Library-matched metabolites in a cultured environmental isolate of Penicillium brevicompactum

Penicillium brevicompactum is a common mould and the classic producer of mycophenolic acid, an inhibitor of inosine monophosphate dehydrogenase that is used as an immunosuppressant drug. An environmental isolate was grown in culture and profiled by reversed-phase liquid chromatography and high-resolution tandem mass spectrometry. Compounds were named by matching fragment spectra against reference libraries.

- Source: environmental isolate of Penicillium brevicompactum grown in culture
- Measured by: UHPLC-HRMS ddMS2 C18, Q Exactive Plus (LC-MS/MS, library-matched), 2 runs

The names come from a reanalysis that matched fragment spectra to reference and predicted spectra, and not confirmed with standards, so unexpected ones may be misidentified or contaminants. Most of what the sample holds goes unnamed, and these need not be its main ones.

molecule	runs seen in
6-O-Desmethylmycophenolic acid	2/2
Fusaperazine E	2/2
Mycophenolic acid	2/2
N-Benzoylphenylalaninol	2/2
N-Formylkynurenine	2/2
Trp-Phe	1/2

Mycophenolic acid was matched together with 6-O-desmethylmycophenolic acid, its biosynthetic precursor, which fits this species' best-known pathway. N-Benzoylphenylalaninol is a building block of asperphenamate, a metabolite reported from this species, and fusaperazine E is a diketopiperazine.